# Epstein-Barr virus infection for 28 days versus resting primary human B cells [1-307 of 3384]

Primary B cells from human blood were infected with the B95-8 strain of Epstein-Barr virus, and CD23+ infected cells were sorted after 28 days, when outgrowing cells resemble lymphoblastoid cell lines. The comparison is with resting CD19+ B cells that were sorted at isolation without culture.

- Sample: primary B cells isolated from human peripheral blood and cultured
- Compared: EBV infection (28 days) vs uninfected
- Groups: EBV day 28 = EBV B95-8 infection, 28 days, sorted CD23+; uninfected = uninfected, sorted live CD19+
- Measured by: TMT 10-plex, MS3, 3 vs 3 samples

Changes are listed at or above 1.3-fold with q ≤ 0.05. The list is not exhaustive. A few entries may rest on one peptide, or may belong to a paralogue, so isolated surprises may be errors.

Of 7225 proteins compared, 1699 were higher and 1685 lower in “EBV day 28” than in “uninfected”.

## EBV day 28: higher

| symbol | description | matched species | factor |
| --- | --- | --- | --- |
| BMLF1 | mRNA export factor ICP27 homolog | Epstein-Barr virus | 43× |
| CLIC2 | Chloride intracellular channel protein 2 | Homo sapiens | 42× |
| AS3MT | Arsenite methyltransferase | Homo sapiens | 41× |
| CD4 | T-cell surface glycoprotein CD4 | Homo sapiens | 36× |
| BHLHA15 | Class A basic helix-loop-helix protein 15 | Homo sapiens | 35× |
| HSPA4L | Heat shock 70 kDa protein 4L | Homo sapiens | 34× |
| BMRF1 | DNA polymerase processivity factor BMRF1 | Epstein-Barr virus | 31× |
| ERICH5 | Glutamate-rich protein 5 | Homo sapiens | 30× |
| BZLF1 | Lytic switch protein BZLF1 | Epstein-Barr virus | 29× |
| JCHAIN | Immunoglobulin J chain | Homo sapiens | 27× |
| CD28 | T-cell-specific surface glycoprotein CD28 | Homo sapiens | 26× |
| EBNA1 | Epstein-Barr nuclear antigen 1 | Epstein-Barr virus | 25× |
| TNFSF11 | Tumor necrosis factor ligand superfamily member 11 | Homo sapiens | 24× |
| PARD3 | Partitioning defective 3 homolog | Homo sapiens | 24× |
| PHLDA3 | Pleckstrin homology-like domain family A member 3 | Homo sapiens | 24× |
| FSCN1 | Fascin | Homo sapiens | 24× |
| CLIC6 | Chloride intracellular channel protein 6 | Homo sapiens | 23× |
| MYO6 | Unconventional myosin-VI | Homo sapiens | 22× |
| TNFRSF8 | Tumor necrosis factor receptor superfamily member 8 | Homo sapiens | 22× |
| CCL3L1 | C-C motif chemokine 3-like 1 | Homo sapiens | 22× |
| AURKB | Aurora kinase B | Homo sapiens | 21× |
| ALDH1L2 | Mitochondrial 10-formyltetrahydrofolate dehydrogenase | Homo sapiens | 21× |
| NUF2 | Kinetochore protein Nuf2 | Homo sapiens | 19× |
| SDSL | Serine dehydratase-like | Homo sapiens | 19× |
| PTTG1 | Securin | Homo sapiens | 18× |
| GLDC | Glycine dehydrogenase (decarboxylating), mitochondrial | Homo sapiens | 18× |
| CMBL | Carboxymethylenebutenolidase homolog | Homo sapiens | 17× |
| GINS3 | DNA replication complex GINS protein PSF3 | Homo sapiens | 17× |
| FADS2 | Acyl-CoA 6-desaturase | Homo sapiens | 17× |
| IQGAP3 | Ras GTPase-activating-like protein IQGAP3 | Homo sapiens | 16× |
| SEMA4A | Semaphorin-4A | Homo sapiens | 16× |
| ARHGAP10 | Rho GTPase-activating protein 10 | Homo sapiens | 16× |
| SKA1 | SKA complex subunit 1 | Homo sapiens | 15× |
| SPC24 | Kinetochore protein Spc24 | Homo sapiens | 15× |
| TK1 | Thymidine kinase, cytosolic | Homo sapiens | 15× |
| PLK1 | Serine/threonine-protein kinase PLK1 | Homo sapiens | 15× |
| AURKA | Aurora kinase A | Homo sapiens | 15× |
| FAH | Fumarylacetoacetase | Homo sapiens | 15× |
| TYMS | Thymidylate synthase | Homo sapiens | 15× |
| PIR | Pirin | Homo sapiens | 15× |
| SPN | Leukosialin | Homo sapiens | 15× |
| GSDME | Gasdermin-E | Homo sapiens | 14× |
| NCAPH | Condensin complex subunit 2 | Homo sapiens | 13× |
| SPR | Sepiapterin reductase | Homo sapiens | 13× |
| NT5DC2 | 5'-nucleotidase domain-containing protein 2 | Homo sapiens | 13× |
| EBNA3 | Epstein-Barr nuclear antigen 3 | Epstein-Barr virus | 13× |
| SLC29A1 | Equilibrative nucleoside transporter 1 | Homo sapiens | 13× |
| CNTNAP1 | Contactin-associated protein 1 | Homo sapiens | 13× |
| CDCA2 | Cell division cycle-associated protein 2 | Homo sapiens | 13× |
| EXO1 | Exonuclease 1 | Homo sapiens | 12× |
| DLGAP5 | Disks large-associated protein 5 | Homo sapiens | 12× |
| MELTF | Melanotransferrin | Homo sapiens | 12× |
| NQO1 | NAD(P)H dehydrogenase [quinone] 1 | Homo sapiens | 12× |
| AK4 | Adenylate kinase 4, mitochondrial | Homo sapiens | 12× |
| SKA3 | Spindle and kinetochore-associated protein 3 | Homo sapiens | 12× |
| SPAG5 | Sperm-associated antigen 5 | Homo sapiens | 12× |
| PBK | Lymphokine-activated killer T-cell-originated protein kinase | Homo sapiens | 12× |
| IFI44L | Interferon-induced protein 44-like | Homo sapiens | 12× |
| MAP1B | Microtubule-associated protein 1B | Homo sapiens | 12× |
| TJP2 | Tight junction protein 2 | Homo sapiens | 12× |
| DNA2 | DNA replication ATP-dependent helicase/nuclease DNA2 | Homo sapiens | 12× |
| KIF4A | Chromosome-associated kinesin KIF4A | Homo sapiens | 12× |
| DIAPH3 | Protein diaphanous homolog 3 | Homo sapiens | 12× |
| OIP5 | Protein Mis18-beta | Homo sapiens | 11× |
| QPRT | Nicotinate-nucleotide pyrophosphorylase [carboxylating] | Homo sapiens | 11× |
| ACSM3 | Acyl-coenzyme A synthetase ACSM3, mitochondrial | Homo sapiens | 11× |
| GNAI1 | Guanine nucleotide-binding protein G(i) subunit alpha-1 | Homo sapiens | 11× |
| CHEK1 | Serine/threonine-protein kinase Chk1 | Homo sapiens | 11× |
| USP18 | Ubl carboxyl-terminal hydrolase 18 | Homo sapiens | 11× |
| FIRRM | FIGNL1-interacting regulator of recombination and mitosis | Homo sapiens | 11× |
| ACOT7 | Cytosolic acyl coenzyme A thioester hydrolase | Homo sapiens | 11× |
| GMNN | Geminin | Homo sapiens | 11× |
| RRM2 | Ribonucleoside-diphosphate reductase subunit M2 | Homo sapiens | 11× |
| IPCEF1 | Interactor protein for cytohesin exchange factors 1 | Homo sapiens | 11× |
| TUBB2B | Tubulin beta-2B chain | Homo sapiens | 11× |
| NEDD4 | E3 ubiquitin-protein ligase NEDD4 | Homo sapiens | 10× |
| P4HA2 | Prolyl 4-hydroxylase subunit alpha-2 | Homo sapiens | 10× |
| AAK1 | AP2-associated protein kinase 1 | Homo sapiens | 10× |
| LAMP3 | Lysosome-associated membrane glycoprotein 3 | Homo sapiens | 10× |
| CCND2 | G1/S-specific cyclin-D2 | Homo sapiens | 10× |
| LRRC20 | Leucine-rich repeat-containing protein 20 | Homo sapiens | 10× |
| ZWINT | Outer kinetochore KNL1 complex subunit ZWINT | Homo sapiens | 10× |
| FRRS1 | Ferric-chelate reductase 1 | Homo sapiens | 10× |
| CCNA2 | Cyclin-A2 | Homo sapiens | 10× |
| IL18R1 | Interleukin-18 receptor 1 | Homo sapiens | 10× |
| EBNA4 | Epstein-Barr nuclear antigen 4 | Epstein-Barr virus | 9.9× |
| NCAPD2 | Condensin complex subunit 1 | Homo sapiens | 9.8× |
| KIF18A | Kinesin-like protein KIF18A | Homo sapiens | 9.8× |
| MND1 | Meiotic nuclear division protein 1 homolog | Homo sapiens | 9.7× |
| PTGR1 | Prostaglandin reductase 1 | Homo sapiens | 9.6× |
| SPATS2L | SPATS2-like protein | Homo sapiens | 9.6× |
| PYCR1 | Pyrroline-5-carboxylate reductase 1, mitochondrial | Homo sapiens | 9.5× |
| BUB1 | Mitotic checkpoint serine/threonine-protein kinase BUB1 | Homo sapiens | 9.5× |
| RCBTB2 | RCC1 and BTB domain-containing protein 2 | Homo sapiens | 9.3× |
| CD86 | T-lymphocyte activation antigen CD86 | Homo sapiens | 9.3× |
| LGMN | Legumain | Homo sapiens | 9.2× |
| DSCC1 | Sister chromatid cohesion protein DCC1 | Homo sapiens | 9.2× |
| DHFR | Dihydrofolate reductase | Homo sapiens | 9.2× |
| UBE2C | Ubiquitin-conjugating enzyme E2 C | Homo sapiens | 9.2× |
| SLC43A3 | Equilibrative nucleobase transporter 1 | Homo sapiens | 9.1× |
| DBP | Major DNA-binding protein | Epstein-Barr virus | 9.1× |
| EBI3 | Interleukin-27 subunit beta | Homo sapiens | 9.1× |
| ANLN | Anillin | Homo sapiens | 9× |
| IFI44 | Interferon-induced protein 44 | Homo sapiens | 9× |
| MKI67 | Proliferation marker protein Ki-67 | Homo sapiens | 8.9× |
| GIMAP6 | GTPase IMAP family member 6 | Homo sapiens | 8.9× |
| MCRIP2 | MAPK regulated corepressor interacting protein 2 | Homo sapiens | 8.8× |
| PTMS | Parathymosin | Homo sapiens | 8.8× |
| ATP1B1 | Sodium/potassium-transporting ATPase subunit beta-1 | Homo sapiens | 8.7× |
| CENPQ | Centromere protein Q | Homo sapiens | 8.7× |
| SLC38A5 | Sodium-coupled neutral amino acid transporter 5 | Homo sapiens | 8.6× |
| LDLR | Low-density lipoprotein receptor | Homo sapiens | 8.6× |
| ISG15 | Ubiquitin-like protein ISG15 | Homo sapiens | 8.6× |
| NCAPG | Condensin complex subunit 3 | Homo sapiens | 8.5× |
| SLC5A3 | Sodium/myo-inositol cotransporter | Homo sapiens | 8.5× |
| ME1 | NADP-dependent malic enzyme | Homo sapiens | 8.5× |
| YJ005 | Uncharacterized protein FLJ45252 | Homo sapiens | 8.4× |
| GINS1 | DNA replication complex GINS protein PSF1 | Homo sapiens | 8.4× |
| KIF20A | Kinesin-like protein KIF20A | Homo sapiens | 8.4× |
| TFRC | Transferrin receptor protein 1 | Homo sapiens | 8.3× |
| CCDC167 | Coiled-coil domain-containing protein 167 | Homo sapiens | 8.3× |
| KIF15 | Kinesin-like protein KIF15 | Homo sapiens | 8.1× |
| CDC25C | M-phase inducer phosphatase 3 | Homo sapiens | 8.1× |
| POLE2 | DNA polymerase epsilon subunit 2 | Homo sapiens | 8.1× |
| FABP3 | Fatty acid-binding protein, heart | Homo sapiens | 8.1× |
| CDC7 | Cell division cycle 7-related protein kinase | Homo sapiens | 8× |
| EBNA-LP | Epstein-Barr nuclear antigen leader protein | Epstein-Barr virus | 8× |
| SMTN | Smoothelin | Homo sapiens | 8× |
| PLIN2 | Perilipin-2 | Homo sapiens | 7.9× |
| ARHGAP11A | Rho GTPase-activating protein 11A | Homo sapiens | 7.9× |
| ERCC6L | DNA excision repair protein ERCC-6-like | Homo sapiens | 7.9× |
| LGALS3 | Galectin-3 | Homo sapiens | 7.9× |
| SCARB1 | Scavenger receptor class B member 1 | Homo sapiens | 7.9× |
| INCENP | Inner centromere protein | Homo sapiens | 7.8× |
| P4HA1 | Prolyl 4-hydroxylase subunit alpha-1 | Homo sapiens | 7.8× |
| KIF11 | Kinesin-like protein KIF11 | Homo sapiens | 7.8× |
| OASL | 2'-5'-oligoadenylate synthase-like protein | Homo sapiens | 7.7× |
| TOP2A | DNA topoisomerase 2-alpha | Homo sapiens | 7.7× |
| DPCD | Protein DPCD | Homo sapiens | 7.7× |
| EBNA2 | Epstein-Barr nuclear antigen 2 | Epstein-Barr virus | 7.7× |
| SLC20A1 | Sodium-dependent phosphate transporter 1 | Homo sapiens | 7.6× |
| FAS | Tumor necrosis factor receptor superfamily member 6 | Homo sapiens | 7.5× |
| SCARF1 | Scavenger receptor class F member 1 | Homo sapiens | 7.5× |
| ESCO2 | N-acetyltransferase ESCO2 | Homo sapiens | 7.5× |
| SRGN | Serglycin | Homo sapiens | 7.5× |
| CCR10 | C-C chemokine receptor type 10 | Homo sapiens | 7.5× |
| AIFM2 | Ferroptosis suppressor protein 1 | Homo sapiens | 7.4× |
| CKAP2L | Cytoskeleton-associated protein 2-like | Homo sapiens | 7.4× |
| CDC45 | Cell division control protein 45 homolog | Homo sapiens | 7.3× |
| GTSE1 | G2 and S phase-expressed protein 1 | Homo sapiens | 7.3× |
| FKBP11 | Peptidyl-prolyl cis-trans isomerase FKBP11 | Homo sapiens | 7.2× |
| CCNB2 | G2/mitotic-specific cyclin-B2 | Homo sapiens | 7.2× |
| CENPK | Centromere protein K | Homo sapiens | 7.2× |
| KIFC1 | Kinesin-like protein KIFC1 | Homo sapiens | 7.2× |

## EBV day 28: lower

| gene | name | factor |
| --- | --- | --- |
| LAIR1 | Leukocyte-associated immunoglobulin-like receptor 1 | 110× |
| TSPAN13 | Tetraspanin-13 | 45× |
| PPP1R14A | Protein phosphatase 1 regulatory subunit 14A | 41× |
| COBLL1 | Cordon-bleu protein-like 1 | 40× |
| BANK1 | B-cell scaffold protein with ankyrin repeats | 39× |
| DCLK2 | Serine/threonine-protein kinase DCLK2 | 38× |
| BACH2 | Transcription regulator protein BACH2 | 33× |
| FCRL1 | Fc receptor-like protein 1 | 30× |
| CXCR4 | C-X-C chemokine receptor type 4 | 28× |
| SESN3 | Sestrin-3 | 27× |
| MECP2 | Methyl-CpG-binding protein 2 | 25× |
| CD1C | T-cell surface glycoprotein CD1c | 23× |
| TP53I11 | Tumor protein p53-inducible protein 11 | 22× |
| ARHGAP25 | Rho GTPase-activating protein 25 | 18× |
| CYRIA | CYFIP-related Rac1 interactor A | 18× |
| SNX18 | Sorting nexin-18 | 17× |
| RASGRP2 | RAS guanyl-releasing protein 2 | 17× |
| H3-3A | Histone H3.3 | 17× |
| HLA-DOB | HLA class II histocompatibility antigen, DO beta chain | 16× |
| ANKMY2 | Ankyrin repeat and MYND domain-containing protein 2 | 16× |
| CBX7 | Chromobox protein homolog 7 | 16× |
| ST14 | Suppressor of tumorigenicity 14 protein | 15× |
| PKIG | cAMP-dependent protein kinase inhibitor gamma | 15× |
| HMGN4 | High mobility group nucleosome-binding domain-containing protein 4 | 15× |
| TAGAP | T-cell activation Rho GTPase-activating protein | 14× |
| HCK | Tyrosine-protein kinase HCK | 13× |
| CORO2B | Coronin-2B | 13× |
| NDRG2 | Protein NDRG2 | 13× |
| FOSL2 | Fos-related antigen 2 | 13× |
| CRIP2 | Cysteine-rich protein 2 | 13× |
| PGM2L1 | Glucose 1,6-bisphosphate synthase | 13× |
| MTSS1 | Protein MTSS 1 | 12× |
| ADARB1 | Double-stranded RNA-specific editase 1 | 12× |
| ALOX5AP | Arachidonate 5-lipoxygenase-activating protein | 12× |
| DDAH2 | Putative hydrolase DDAH2 | 12× |
| MICAL3 | [F-actin]-monooxygenase MICAL3 | 12× |
| PRICKLE1 | Prickle-like protein 1 | 11× |
| NT5E | 5'-nucleotidase | 11× |
| NEIL1 | Endonuclease 8-like 1 | 11× |
| SERPINB6 | Serpin B6 | 11× |
| CLC | Galectin-10 | 11× |
| NDRG1 | Protein NDRG1 | 11× |
| TMT1A | Thiol S-methyltransferase TMT1A | 10× |
| FCRL3 | Fc receptor-like protein 3 | 10× |
| VAV3 | Guanine nucleotide exchange factor VAV3 | 10× |
| LHPP | Phospholysine phosphohistidine inorganic pyrophosphate phosphatase | 9.9× |
| CD6 | T-cell differentiation antigen CD6 | 9.8× |
| SLC25A24 | Mitochondrial adenyl nucleotide antiporter SLC25A24 | 9.8× |
| TGFBR2 | TGF-beta receptor type-2 | 9.6× |
| TNFRSF13C | Tumor necrosis factor receptor superfamily member 13C | 9.5× |
| TCL1A | T-cell leukemia/lymphoma protein 1A | 9.3× |
| H1-4 | Histone H1.4 | 9.1× |
| INPP5F | Phosphatidylinositide phosphatase SAC2 | 8.9× |
| RPS6KA5 | Ribosomal protein S6 kinase alpha-5 | 8.9× |
| PHF1 | PHD finger protein 1 | 8.9× |
| LYZ | Lysozyme C | 8.7× |
| FOXP1 | Forkhead box protein P1 | 8.6× |
| PTGS1 | Prostaglandin G/H synthase 1 | 8.5× |
| APOD | Apolipoprotein D | 8.5× |
| OSBPL10 | Oxysterol-binding protein-related protein 10 | 8.4× |
| PNPLA7 | Patatin-like phospholipase domain-containing protein 7 | 8.4× |
| PTPRCAP | Protein tyrosine phosphatase receptor type C-associated protein | 8.3× |
| CDKN1B | Cyclin-dependent kinase inhibitor 1B | 8.3× |
| ARHGAP24 | Rho GTPase-activating protein 24 | 8× |
| EPB41 | Protein 4.1 | 8× |
| PDLIM2 | PDZ and LIM domain protein 2 | 8× |
| NIBAN3 | Protein Niban 3 | 7.9× |
| ALOX5 | Polyunsaturated fatty acid 5-lipoxygenase | 7.9× |
| H1-10 | Histone H1.10 | 7.8× |
| CD180 | CD180 antigen | 7.6× |
| RMDN2 | Regulator of microtubule dynamics protein 2 | 7.5× |
| PLEKHG1 | Pleckstrin homology domain-containing family G member 1 | 7.2× |
| PXK | PX domain-containing protein kinase-like protein | 7.2× |
| NAAA | N-acylethanolamine-hydrolyzing acid amidase | 7.2× |
| PLEKHA1 | Pleckstrin homology domain-containing family A member 1 | 7.2× |
| LTA4H | Leukotriene A-4 hydrolase | 7.1× |
| BCL2L11 | Bcl-2-like protein 11 | 7× |
| SP4 | Transcription factor Sp4 | 6.9× |
| S100A6 | Protein S100-A6 | 6.8× |
| SAP30L | Histone deacetylase complex subunit SAP30L | 6.8× |
| GALT | Galactose-1-phosphate uridylyltransferase | 6.7× |
| DCK | Deoxycytidine kinase | 6.7× |
| ZNF532 | Zinc finger protein 532 | 6.7× |
| CTSV | Cathepsin L2 | 6.6× |
| RALGPS2 | Ras-specific guanine nucleotide-releasing factor RalGPS2 | 6.6× |
| CD72 | B-cell differentiation antigen CD72 | 6.5× |
| PTPRJ | Receptor-type tyrosine-protein phosphatase eta | 6.4× |
| PTPRC | Receptor-type tyrosine-protein phosphatase C | 6.3× |
| DOP1B | Protein DOP1B | 6.2× |
| AMPD3 | AMP deaminase 3 | 6.1× |
| FCHO2 | F-BAR domain only protein 2 | 6.1× |
| CAPG | Macrophage-capping protein | 6.1× |
| ZNF22 | Zinc finger protein 22 | 6× |
| PLEKHA2 | Pleckstrin homology domain-containing family A member 2 | 6× |
| MAPK13 | Mitogen-activated protein kinase 13 | 5.9× |
| GNB5 | Guanine nucleotide-binding protein subunit beta-5 | 5.7× |
| RGL2 | Ral guanine nucleotide dissociation stimulator-like 2 | 5.7× |
| RUBCNL | Protein associated with UVRAG as autophagy enhancer | 5.6× |
| FOXO1 | Forkhead box protein O1 | 5.6× |
| VWA5A | von Willebrand factor A domain-containing protein 5A | 5.6× |
| TTC39B | Tetratricopeptide repeat protein 39B | 5.6× |
| CREBRF | CREB3 regulatory factor | 5.5× |
| AKAP7 | A-kinase anchor protein 7 isoform gamma | 5.5× |
| IGFBP2 | Insulin-like growth factor-binding protein 2 | 5.4× |
| H1-3 | Histone H1.3 | 5.4× |
| HECA | Headcase protein homolog | 5.4× |
| CA5B | Carbonic anhydrase 5B, mitochondrial | 5.4× |
| ZFY | Zinc finger Y-chromosomal protein | 5.3× |
| MYO1F | Unconventional myosin-If | 5.3× |
| GGPS1 | Geranylgeranyl pyrophosphate synthase | 5.1× |
| GLIPR2 | Golgi-associated plant pathogenesis-related protein 1 | 5.1× |
| STK39 | STE20/SPS1-related proline-alanine-rich protein kinase | 5.1× |
| SERPINB1 | Leukocyte elastase inhibitor | 5.1× |
| FAM53B | Protein FAM53B | 5.1× |
| ZNF652 | Zinc finger protein 652 | 5× |
| ECE1 | Endothelin-converting enzyme 1 | 5× |
| PGM2 | Phosphopentomutase | 5× |
| HDHD2 | Haloacid dehalogenase-like hydrolase domain-containing protein 2 | 5× |
| HIP1R | Huntingtin-interacting protein 1-related protein | 5× |
| IRF8 | Interferon regulatory factor 8 | 5× |
| KLHL6 | Kelch-like protein 6 | 5× |
| SELENOH | Selenoprotein H | 5× |
| SPI1 | Transcription factor PU.1 | 5× |
| ABAT | 4-aminobutyrate aminotransferase, mitochondrial | 4.9× |
| KMO | Kynurenine 3-monooxygenase | 4.9× |
| MAP2 | Microtubule-associated protein 2 | 4.9× |
| ENAH | Protein enabled homolog | 4.9× |
| CD19 | B-lymphocyte antigen CD19 | 4.9× |
| NR4A3 | Nuclear receptor subfamily 4 group A member 3 | 4.8× |
| H1-2 | Histone H1.2 | 4.8× |
| AASS | Alpha-aminoadipic semialdehyde synthase, mitochondrial | 4.8× |
| PECAM1 | Platelet endothelial cell adhesion molecule | 4.7× |
| MAP4K4 | Mitogen-activated protein kinase kinase kinase kinase 4 | 4.7× |
| PSTPIP1 | Proline-serine-threonine phosphatase-interacting protein 1 | 4.7× |
| CD37 | Leukocyte antigen CD37 | 4.6× |
| IL16 | Pro-interleukin-16 | 4.6× |
| SIGLEC5 | Sialic acid-binding Ig-like lectin 5 | 4.6× |
| ABCB1 | ATP-dependent translocase ABCB1 | 4.6× |
| CBR3 | Carbonyl reductase [NADPH] 3 | 4.6× |
| HBP1 | HMG box-containing protein 1 | 4.6× |
| BCL11A | BCL11 transcription factor A | 4.6× |
| DAGLB | Diacylglycerol lipase-beta | 4.5× |
| VAT1 | Synaptic vesicle membrane protein VAT-1 homolog | 4.5× |
| HP1BP3 | Heterochromatin protein 1-binding protein 3 | 4.5× |
| PRNP | Major prion protein | 4.5× |
| BIN1 | Myc box-dependent-interacting protein 1 | 4.4× |
| EBF1 | Transcription factor COE1 | 4.4× |
| RUNX1 | Runt-related transcription factor 1 | 4.4× |
| IKZF1 | DNA-binding protein Ikaros | 4.4× |
| ENGASE | Cytosolic endo-beta-N-acetylglucosaminidase | 4.4× |
| RGS19 | Regulator of G-protein signaling 19 | 4.4× |
| HMGA1 | High mobility group protein HMG-I/HMG-Y | 4.4× |
| CD22 | B-cell receptor CD22 | 4.3× |

The viral lytic proteins BZLF1, BMRF1 and BMLF1 are among the largest increases, consistent with a fraction of cells entering the lytic cycle. Plasma-cell-associated proteins (JCHAIN, BHLHA15) and the glycine cleavage enzyme GLDC also rise. Resting B cell proteins such as LAIR1, TSPAN13, BANK1 and BACH2 show very large decreases.